== ADGRB2, Adhesion G protein-coupled receptor B2, Homo sapiens [O60241] ==

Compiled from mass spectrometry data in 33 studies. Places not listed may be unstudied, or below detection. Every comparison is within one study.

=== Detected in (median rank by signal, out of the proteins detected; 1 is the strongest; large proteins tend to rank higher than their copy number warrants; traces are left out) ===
  cerebrospinal fluid | rank 430 of 920 (17 studies, middle half 330 to 460)
  NT2-D1 cells | rank 1000 of 4800 (1 study)
  mature monocyte-derived dendritic cells | rank 1900 of 3800 (1 study)
  prefrontal cortex | rank 3000 of 8500 (1 study)
  CA1 region of hippocampus | rank 2400 of 5300 (1 study)
  mature monocyte-derived dendritic cells (Homo sapiens with human herpesvirus 1) | rank 2000 of 3800 (1 study)
  white matter | rank 2900 of 6900 (1 study)
  temporal cortex | rank 2800 of 5300 (1 study)
  spleen | rank 2200 of 3200 (1 study)
  entorhinal cortex | rank 2800 of 4800 (1 study)
  premotor cortex | rank 2500 of 3700 (1 study)
  germinal vesicle oocytes | rank 3300 of 6000 (1 study)
  monocyte-derived mature dendritic cells | rank 2600 of 3900 (1 study)
  hippocampus | rank 2800 of 4200 (3 studies, 1800 to 2900)
  2-cell embryo | rank 4000 of 6100 (1 study)
  COR-L24 cells | rank 4900 of 8500 (1 study)
  hippocampal graft (Homo sapiens with Mus musculus) | rank 5000 of 7600 (1 study)

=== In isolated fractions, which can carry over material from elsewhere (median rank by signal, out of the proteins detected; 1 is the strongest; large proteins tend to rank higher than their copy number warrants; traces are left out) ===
  angular gyrus, sarkosyl-insoluble fraction | rank 1700 of 7500 (1 study)

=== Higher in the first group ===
  human ReNcell neural stem cells differentiated into neurons; day 3 vs day 0 of neuronal induction, 2D culture: 2.6-fold (n=2)
  human ReNcell neural stem cells differentiated into neurons; day 8 vs day 0 of neuronal induction, 2D culture: 3-fold (n=2)
  human ReNcell neural stem cells differentiated into neurons; day 18 vs day 0 of neuronal induction, 2D culture: 3.6-fold (n=2)
  human ReNcell neural stem cells differentiated into neurons; day 18 vs day 0 of neuronal induction, 3D culture: 1.6-fold (n=2)
  urine of adult people; CKD stage 5 vs healthy controls: 2.7-fold (n=6)

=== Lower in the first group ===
  laser-microdissected grey matter of temporal cortex from human post-mortem brain; semantic dementia vs non-demented controls: 1.6-fold (n=22)

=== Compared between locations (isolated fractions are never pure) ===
  Homo sapiens cerebrospinal fluid; extracellular vesicles vs input CSF: 3.2-fold lower (n=2, technical repeats)